## Secreted proteins of Fusarium strain IA2 grown on Impranil polyurethane

Fusarium strain IA2 is a filamentous fungus selected in a screen for fungi that degrade plastics. It was cultured in liquid minimal medium with Impranil, a polyurethane dispersion, as the carbon source. Secreted proteins were recovered from the filtered and concentrated broth. Identifications rely on the predicted proteome of a related Fusarium oxysporum forma specialis, so protein assignments are by homology.

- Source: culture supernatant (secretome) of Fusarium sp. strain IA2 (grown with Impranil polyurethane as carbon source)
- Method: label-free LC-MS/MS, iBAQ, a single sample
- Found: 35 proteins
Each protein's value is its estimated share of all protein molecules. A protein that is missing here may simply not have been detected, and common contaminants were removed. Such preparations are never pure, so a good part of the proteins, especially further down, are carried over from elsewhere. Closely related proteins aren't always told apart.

- BFJ63_vAg10304 Cutinase [A0A4Q2VK94]; 62%
- BFJ63_vAg15032 Cutinase [A0A4V1RYM1]; 31%
- BFJ63_vAg3467 Cutinase [A0A4V1S1Z5]; 2.3%
- BFJ63_vAg883 CFEM domain-containing protein [A0A4Q2W9B6]; 1.5%
- BFJ63_vAg4324 Lipase_3 domain-containing protein [A0A4Q2W0F0]; 0.59%
- BFJ63_vAg3291 AB hydrolase-1 domain-containing protein [A0A4Q2W471]; 0.46%
- BFJ63_vAg4441 Peptide hydrolase [A0A4Q2W2M9]; 0.34%
- BFJ63_vAg2712 Putative glucan endo-1,3-beta-glucosidase eglC [A0A4Q2W5J9]; 0.21%
- BFJ63_vAg15185 FAD-binding PCMH-type domain-containing protein [A0A4V1RYK4]; 0.14%
- BFJ63_vAg14313 Peptide hydrolase [A0A4Q2VC83]; 0.12%
- BFJ63_vAg5387 Chitinase [A0A4Q2VYM1]; 0.083%
- BFJ63_vAg10355 Extracellular metalloproteinase [A0A4Q2VKD6]; 0.082%
- BFJ63_vAg523 Carboxylic ester hydrolase [A0A4Q2WB09]; 0.075%
- BFJ63_vAg15565 Laccase-2 [A0A4Q2V484]; 0.061%
- BFJ63_vAg7041 Peptidase A1 domain-containing protein [A0A4Q2VTI5]; 0.059%
- BFJ63_vAg16500 LysM domain-containing protein [A0A4Q2V334]; 0.059%
- BFJ63_vAg14048 Cell wall protein PhiA [A0A4Q2V8X7]; 0.055%
- BFJ63_vAg12571 Versicolorin B synthase [A0A4Q2VGE8]; 0.048%
- BFJ63_vAg13282 Glucoamylase [A0A4Q2VFW4]; 0.045%
- BFJ63_vAg5255 GH43_C2 domain-containing protein [A0A4Q2VY67]; 0.042%
- BFJ63_vAg3159 Glucoamylase [A0A4Q2W3M6]; 0.04%
- BFJ63_vAg3241 Peptide hydrolase [A0A4Q2W3Z3]; 0.039%
- BFJ63_vAg6848 FAD-binding PCMH-type domain-containing protein [A0A4Q2VU67]; 0.035%
- BFJ63_vAg9984 WSC domain-containing protein [A0A4Q2VL91]; 0.032%
- BFJ63_vAg8566 Actin [A0A4Q2VPV4]; 0.032%
- BFJ63_vAg12579 Metallocarboxypeptidase A [A0A4Q2VHY9]; 0.026%
- BFJ63_vAg5284 Beta-glucosidase [A0A4Q2VXV5]; 0.025%
- BFJ63_vAg5286 Alpha/beta-hydrolase [A0A4Q2VYC9]; 0.022%
- BFJ63_vAg14121 Glucan 1,3-beta-glucosidase [A0A4Q2V833]; 0.02%
- BFJ63_vAg6594 Peptidase_M14 domain-containing protein [A0A4Q2VUM3]; 0.019%
- BFJ63_vAg4164 Alkaline proteinase [A0A4Q2W0R8]; 0.016%
- BFJ63_vAg6308 Minor extracellular protease vpr [A0A4Q2VW47]; 0.015%
- BFJ63_vAg10457 Phosphoglycerate mutase (2,3-diphosphoglycerate-independent) [A0A4Q2VJZ7]; 0.013%
- BFJ63_vAg5623 Neutral ceramidase [A0A4Q2VXP5]; 0.0098%
- BFJ63_vAg12385 Putative glutamate carboxypeptidase [A0A4Q2VGN1]; 0.007%

Three cutinases, serine esterases that hydrolyse ester bonds in cutin and synthetic polyesters, make up most of the measured signal. Lipase, carboxylic ester hydrolase and several secreted proteases and peptidases follow, consistent with a hydrolytic secretome induced on a polyurethane substrate.